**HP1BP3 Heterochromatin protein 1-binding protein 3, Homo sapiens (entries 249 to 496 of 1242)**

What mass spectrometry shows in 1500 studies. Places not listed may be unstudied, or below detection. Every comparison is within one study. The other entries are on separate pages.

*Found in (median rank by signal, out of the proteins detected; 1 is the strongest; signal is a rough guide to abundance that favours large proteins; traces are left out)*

  melanoma tumor — rank 400 of 2700 (1 study)
  HCT116 cells — rank 550 of 5300 (33 studies, middle half 470 to 880)
  OVCAR-3 cells — rank 720 of 8700 (2 studies, 450 to 980)
  embryoid bodies — rank 660 of 7200 (1 study)
  AC16 cells (Homo sapiens with Severe acute respiratory syndrome coronavirus 2) — rank 510 of 4400 (1 study)
  Huh7 cells (Homo sapiens with MERS coronavirus) — rank 650 of 6900 (1 study)
  trigeminal ganglion — rank 370 of 2300 (1 study)
  skin fibroblasts — rank 490 of 3900 (8 studies, middle half 410 to 800)
  NB1 cells — rank 720 of 8300 (2 studies, 590 to 840)
  HMC3 cells — rank 710 of 8100 (2 studies, 690 to 730)
  NB4 cells — rank 560 of 4900 (2 studies, 490 to 620)
  293T cells (Homo sapiens with Severe acute respiratory syndrome coronavirus 2) — rank 690 of 7600 (1 study)
  lung — rank 440 of 3100 (11 studies, middle half 370 to 680)
  dermal fibroblasts — rank 600 of 5700 (9 studies, middle half 490 to 870)
  DKFZ-BT40 cells — rank 600 of 5600 (1 study)
  prostate — rank 400 of 2500 (5 studies, 240 to 810)
  nasal epithelium ALI culture (Homo sapiens with Severe acute respiratory syndrome coronavirus 2) — rank 530 of 4300 (1 study)
  temporal cortex — rank 560 of 4800 (2 studies, 380 to 730)
  nasal epithelium ALI culture — rank 530 of 4300 (1 study)
  myospheres — rank 400 of 2500 (1 study)
  glioblastoma — rank 480 of 3600 (7 studies, 220 to 1200)
  SKM-1 cells — rank 630 of 6000 (1 study)
  GP2d cells — rank 640 of 6200 (1 study)
  gastric tumor tissue immune cells — rank 330 of 1600 (1 study)
  ERα-CALUX cells — rank 560 of 4700 (1 study)
  acute myeloid leukemia cells — rank 540 of 4300 (1 study)
  hippocampal graft (Homo sapiens with Mus musculus) — rank 720 of 7600 (1 study)
  Calu-3 cells — rank 710 of 7400 (2 studies, 600 to 830)
  CD4+ CAR-T cells — rank 590 of 5100 (1 study)
  A549 cells (Homo sapiens with Human adenovirus C serotype 5) — rank 620 of 5600 (1 study)
  1321N1 cells — rank 860 of 11000 (1 study)
  gingival fibroblasts (Homo sapiens with Human alphaherpesvirus 1) — rank 600 of 5200 (1 study)
  HFF-1 cells (Homo sapiens with Human betaherpesvirus 5) — rank 590 of 5100 (1 study)
  MRC-5 cells — rank 490 of 3500 (3 studies, 470 to 540)
  lentoid bodies — rank 780 of 8700 (1 study)
  endothelial colony forming cells — rank 760 of 8300 (1 study)
  KYSE-270 cells — rank 760 of 8300 (1 study)
  U937 cells — rank 640 of 5800 (5 studies, 620 to 710)
  hepatic stellate cells — rank 680 of 6400 (1 study)
  MIA PaCa-2 cells — rank 630 of 5600 (10 studies, middle half 540 to 810)
  granulosa cells — rank 530 of 4000 (4 studies, 510 to 550)
  neuroepithelial stem cells — rank 480 of 3200 (1 study)
  PC-3 cells — rank 640 of 5800 (10 studies, middle half 440 to 840)
  prostate tumor orthograft (Homo sapiens with Mus musculus) — rank 460 of 3000 (1 study)
  HT-29 cells — rank 720 of 7100 (6 studies, 380 to 1700)
  pancreatic tumor — rank 610 of 5100 (4 studies, 420 to 1100)
  metastatic tumor — rank 390 of 2100 (1 study)
  thoracic aorta — rank 710 of 6800 (1 study)
  iPSC-derived microglia — rank 690 of 6500 (3 studies, 390 to 1200)
  enteroids — rank 680 of 6300 (1 study)
  PSN1 cells — rank 810 of 8900 (1 study)
  PEO1 cells — rank 680 of 6300 (1 study)
  SH-SY5Y cells — rank 720 of 7100 (15 studies, middle half 430 to 950)
  breast — rank 410 of 2300 (6 studies, 110 to 680)
  HFFF-TERT fibroblasts (Homo sapiens with human cytomegalovirus) — rank 660 of 5800 (1 study)
  skin — rank 460 of 2900 (13 studies, middle half 380 to 600)
  kidney cortex — rank 480 of 3100 (3 studies, 440 to 1200)
  coronary artery — rank 260 of 880 (1 study)
  neural stem cells — rank 790 of 8400 (2 studies, 260 to 1300)
  PEER cells — rank 500 of 3400 (1 study)
  1BR3-hTERT cells — rank 750 of 7400 (1 study)
  A549-hACE2 cells — rank 720 of 6700 (1 study)
  T24 cells — rank 670 of 5700 (3 studies, 460 to 790)
  TEX cells — rank 730 of 6800 (1 study)
  AMO-1 cells — rank 560 of 3900 (2 studies, 280 to 840)
  SUM159PT cells — rank 660 of 5600 (6 studies, 310 to 3200)
  SK-OV-3 cells — rank 560 of 3900 (5 studies, 400 to 870)
  MFM223 and MDA-MB-231 cells — rank 750 of 6900 (1 study)
  intestinal organoid monolayers (Homo sapiens with microbial community) — rank 710 of 6300 (1 study)
  HUVEC — rank 710 of 6300 (6 studies, 480 to 1400)
  muscle-tendon tissue — rank 490 of 3000 (1 study)
  SaOS-2 cells — rank 750 of 7000 (1 study)
  cardiac microtissue — rank 520 of 3300 (1 study)
  SU.86.86 cells — rank 810 of 7900 (1 study)
  right atrium — rank 660 of 5200 (2 studies, 490 to 830)
  Jurkat cells — rank 690 of 5600 (19 studies, middle half 420 to 930)
  Caco-2 cells (Homo sapiens with Severe acute respiratory syndrome coronavirus 2) — rank 650 of 5100 (4 studies, 560 to 850)
  MDA-MB-435 cells — rank 410 of 2000 (1 study)
  luminal progenitor cells — rank 700 of 5800 (1 study)
  Burkitt lymphoma tumor — rank 640 of 4900 (1 study)
  kidney endothelial cells — rank 850 of 8500 (1 study)
  fibroblasts (Homo sapiens with Murine respirovirus) — rank 790 of 7300 (1 study)
  MCF7 and T47D cells — rank 800 of 7400 (1 study)
  aortic endothelial cells — rank 730 of 6100 (2 studies, 610 to 840)
  LP-1 cells — rank 840 of 8100 (1 study)
  ileum — rank 550 of 3500 (1 study)
  SIG-M5 cells — rank 710 of 5800 (1 study)
  KG-1 cells — rank 720 of 6000 (1 study)
  lung airway cells — rank 360 of 1500 (1 study)
  THP-1 cells (Homo sapiens with Mycobacterium marinum) — rank 520 of 3100 (1 study)
  prefrontal cortex — rank 660 of 5000 (2 studies, 620 to 710)
  skeletal muscle interstitial fluid — rank 180 of 380 (1 study)
  honeycomb cyst airway — rank 560 of 3500 (1 study)
  subcutaneous adipose tissue — rank 590 of 3900 (3 studies, 420 to 730)
  pancreatic stroma — rank 420 of 2000 (1 study)
  A549-hACE2 cells (Homo sapiens with Severe acute respiratory syndrome coronavirus 2) — rank 770 of 6700 (1 study)
  Huh7 cells (Homo sapiens with Severe acute respiratory syndrome coronavirus 2) — rank 720 of 5900 (2 studies, 440 to 1000)
  lymph node — rank 420 of 2000 (1 study)
  iPSC-derived myoblasts — rank 710 of 5700 (1 study)
  OCI cells — rank 510 of 2900 (1 study)
  brain endothelial cells — rank 870 of 8500 (1 study)
  PC-3 and PC-3M cells — rank 490 of 2600 (1 study)
  BJ-5ta cells — rank 760 of 6400 (1 study)
  Huh7 cells — rank 790 of 7000 (12 studies, middle half 650 to 920)
  bone marrow mesenchymal stem cells — rank 710 of 5500 (2 studies, 600 to 810)
  urothelial tumoroids — rank 590 of 3800 (1 study)
  colorectal adenoma — rank 690 of 5200 (2 studies, 620 to 750)
  T2 cells — rank 660 of 4700 (1 study)
  small intestine epithelium — rank 280 of 890 (1 study)
  NCI-H929 cells — rank 880 of 8500 (1 study)
  SK-N-SH cells (Homo sapiens with Severe acute respiratory syndrome coronavirus 2) — rank 650 of 4600 (1 study)
  aortic smooth muscle cells — rank 700 of 5300 (1 study)
  RKO cells — rank 700 of 5200 (9 studies, middle half 630 to 950)
  terminal ileum — rank 380 of 1500 (1 study)
  lung endothelial cells — rank 890 of 8500 (1 study)
  prostate cancer organoids — rank 820 of 7100 (1 study)
  A549 cells — rank 760 of 6200 (30 studies, middle half 560 to 1100)
  kidney — rank 570 of 3400 (6 studies, 290 to 1100)
  LX-2 cells — rank 830 of 7300 (2 studies, 600 to 1100)
  paraganglioma — rank 570 of 3500 (1 study)
  articular cartilage — rank 600 of 3800 (2 studies, 300 to 910)
  liver metastasis — rank 820 of 7000 (1 study)
  BT-20 cells — rank 880 of 8100 (1 study)
  mesenchymal stem cells — rank 680 of 4800 (4 studies, 430 to 1200)
  CuFi-5 cells — rank 600 of 3700 (1 study)
  MEL202 R625G-DEG cells — rank 880 of 7900 (1 study)
  NCI-H838 cells — rank 550 of 3100 (1 study)
  SUP-T1 cells — rank 510 of 2700 (2 studies, 430 to 590)
  fibroblastic foci — rank 440 of 2000 (2 studies, 430 to 450)
  premotor cortex — rank 600 of 3700 (1 study)
  brown adipocytes — rank 550 of 3100 (1 study)
  LS1034 cells — rank 880 of 7900 (1 study)
  Tig120 fibroblasts — rank 590 of 3500 (1 study)
  kidney tubulointerstitium — rank 830 of 6800 (1 study)
  liver endothelial cells — rank 930 of 8400 (1 study)
  proximal colon — rank 400 of 1600 (1 study)
  C3A cells — rank 590 of 3400 (1 study)
  OPM-2 cells — rank 910 of 8100 (1 study)
  Expi293F cells — rank 590 of 3400 (1 study)
  neuroblastoma cells — rank 530 of 2700 (2 studies, 390 to 660)
  NCI-H2030 cells — rank 760 of 5600 (2 studies, 620 to 900)
  iris — rank 540 of 2800 (1 study)
  Calu-3 cells (Homo sapiens with Severe acute respiratory syndrome coronavirus 2) — rank 880 of 7400 (4 studies, 780 to 1300)
  myotubes — rank 510 of 2500 (3 studies, 310 to 1400)
  UM-UC-3 cells — rank 740 of 5200 (1 study)
  PL-21 cells — rank 780 of 5700 (1 study)
  IGROV1 cells — rank 740 of 5200 (1 study)
  breast cell lines — rank 500 of 2300 (1 study)
  MOLT-16 cells — rank 600 of 3400 (1 study)
  BT-474 cells — rank 790 of 5800 (4 studies, 250 to 2200)
  PLB-985 cells — rank 790 of 5900 (1 study)
  epidermal keratinocytes — rank 600 of 3400 (2 studies, 200 to 1000)
  KGN cells — rank 660 of 4100 (3 studies, 580 to 760)
  colon organoids — rank 760 of 5400 (2 studies, 680 to 830)
  bone marrow — rank 640 of 3800 (2 studies, 340 to 940)
  liver spheroids — rank 800 of 5900 (1 study)
  middle temporal gyrus — rank 590 of 3200 (1 study)
  distal colon — rank 410 of 1600 (1 study)
  organotypic epidermis — rank 850 of 6700 (1 study)
  HFF-1 cells — rank 710 of 4700 (4 studies, 360 to 1600)
  MOLM-13 cells — rank 800 of 5800 (3 studies, 660 to 1400)
  pelvis bone marrow — rank 770 of 5500 (1 study)
  teratoma — rank 610 of 3400 (1 study)
  LM2 cells — rank 900 of 7400 (1 study)
  THP-1 macrophages — rank 660 of 4000 (10 studies, middle half 470 to 800)
  A1847 cells — rank 700 of 4400 (1 study)
  SCC13 cells — rank 690 of 4400 (1 study)
  Mono-Mac-6 cells — rank 810 of 6000 (1 study)
  glioblastoma stem cells — rank 570 of 2900 (2 studies, 440 to 700)
  OVSAHO cells — rank 740 of 5000 (1 study)
  mammary xenograft tumor (Homo sapiens with Mus musculus) — rank 950 of 8100 (1 study)
  3D bone model — rank 610 of 3300 (1 study)
  SK-MEL-2 cells — rank 860 of 6600 (1 study)
  U1 cells (Homo sapiens with Human immunodeficiency virus 1) — rank 850 of 6400 (1 study)
  SD-1 cells — rank 800 of 5700 (1 study)
  fibroblasts (Homo sapiens with human cytomegalovirus) — rank 860 of 6600 (1 study)
  WaGa cells (Homo sapiens with Merkel cell polyomavirus) — rank 680 of 4200 (1 study)
  OV81.2 cells — rank 900 of 7200 (1 study)
  CaOV3 cells — rank 750 of 5000 (1 study)
  iPSC-derived neural stem cells (Homo sapiens with Zika virus) — rank 410 of 1500 (1 study)
  skull bone marrow — rank 700 of 4300 (1 study)
  brainstem — rank 680 of 4000 (1 study)
  GAMG cells — rank 890 of 7000 (2 studies, 750 to 1000)
  ascending colon — rank 510 of 2300 (1 study)
  vertebra — rank 810 of 5700 (1 study)
  meninges — rank 570 of 2800 (2 studies, 490 to 650)
  H1299 cells — rank 920 of 7300 (3 studies, 550 to 1700)
  hTERT RPE-1 cells — rank 920 of 7100 (3 studies, 640 to 1800)
  KARPAS-45 cells — rank 630 of 3400 (1 study)
  pelvis — rank 800 of 5400 (1 study)
  patient-derived tumoroids — rank 880 of 6600 (1 study)
  HAP1 cells — rank 910 of 7000 (12 studies, middle half 820 to 1300)
  BT40 cells — rank 740 of 4600 (1 study)
  A549 cells (Homo sapiens with Influenza B virus) — rank 800 of 5300 (1 study)
  lung tumor — rank 750 of 4700 (5 studies, 270 to 1500)
  testicular peritubular cells — rank 550 of 2600 (2 studies, 520 to 580)
  cardiac endothelial cells — rank 1000 of 8400 (1 study)
  AC16 cells — rank 880 of 6500 (2 studies, 660 to 1100)
  sensorimotor cortex — rank 620 of 3200 (1 study)
  substantia nigra — rank 780 of 5000 (2 studies, 480 to 1100)
  B-ALL cells — rank 470 of 1800 (1 study)
  umbilical vein endothelial cells — rank 710 of 4100 (6 studies, 530 to 1100)
  esophagus — rank 640 of 3400 (5 studies, 380 to 820)
  HFFF2 cells (Homo sapiens with Human betaherpesvirus 5) — rank 910 of 6800 (1 study)
  451Lu cells — rank 700 of 4000 (1 study)
  SK-N-SH cells — rank 640 of 3300 (1 study)
  MCF10A cells — rank 830 of 5600 (9 studies, middle half 760 to 1000)
  pancreatic cancer cells — rank 880 of 6300 (3 studies, 130 to 1800)
  podocytes — rank 570 of 2700 (2 studies, 450 to 690)
  HK-2 cells (Homo sapiens with Severe acute respiratory syndrome coronavirus 2) — rank 730 of 4300 (1 study)
  duodenum — rank 410 of 1300 (2 studies, 250 to 560)
  NCI-H1568 cells — rank 950 of 7200 (1 study)
  UPMM3 cells — rank 640 of 3200 (1 study)
  BxPC-3 cells — rank 650 of 3400 (2 studies)
  SK-N-SH cells (Homo sapiens with Japanese encephalitis virus) — rank 640 of 3200 (1 study)
  Kasumi-1 cells — rank 800 of 5000 (2 studies, 310 to 1300)
  RMG-1 cells — rank 570 of 2500 (1 study)
  U-87 MG cells — rank 810 of 5200 (4 studies, 450 to 1000)
  uterosacral ligament — rank 330 of 870 (1 study)
  HUVEC-CS cells — rank 870 of 5900 (1 study)
  OMM2.5 cells — rank 660 of 3400 (1 study)
  lung adenocarcinoma — rank 790 of 4800 (2 studies, 430 to 1200)
  cardiac fibroblasts — rank 650 of 3200 (2 studies, 490 to 800)
  CCRF-CEM cells — rank 690 of 3600 (1 study)
  LOUCY cells — rank 690 of 3600 (1 study)
  microglia — rank 980 of 7200 (1 study)
  coronary artery endothelial cells — rank 720 of 3900 (4 studies, 550 to 1400)
  pancreatic stellate cells — rank 590 of 2600 (2 studies, 510 to 680)
  urothelial cells — rank 1000 of 7500 (1 study)
  urothelial tumor cells — rank 710 of 3700 (1 study)
  pancreatic β-like cell spheroids — rank 570 of 2400 (1 study)
  SNU-387 cells — rank 930 of 6300 (2 studies, 590 to 1300)
  EA.hy926 cells — rank 1000 of 7900 (2 studies, 550 to 1500)
  choroid plexus organoids — rank 930 of 6300 (1 study)
  blood outgrowth endothelial cells — rank 1100 of 8300 (1 study)
  ALL-SIL cells — rank 680 of 3300 (1 study)
  iPSC-derived neural stem cells — rank 460 of 1500 (1 study)
  NCI-H23 cells — rank 870 of 5400 (2 studies, 800 to 950)
  Hs 578T cells — rank 890 of 5600 (2 studies, 310 to 1500)
  JHOC-5 cells — rank 980 of 6900 (2 studies, 830 to 1100)
  SK-N-SH cells (Homo sapiens with West Nile virus) — rank 670 of 3200 (1 study)
  lymphoblastoid cells — rank 720 of 3600 (2 studies, 540 to 900)
  mammary gland — rank 370 of 950 (1 study)
  heart left ventricle — rank 780 of 4300 (4 studies, 500 to 1200)
  pancreatic tumor epithelium — rank 680 of 3200 (1 study)
  SF188 cells — rank 630 of 2800 (1 study)
  SK-BR-3 cells — rank 900 of 5600 (3 studies, 700 to 2200)
  T47D cells — rank 830 of 4800 (7 studies, 500 to 2300)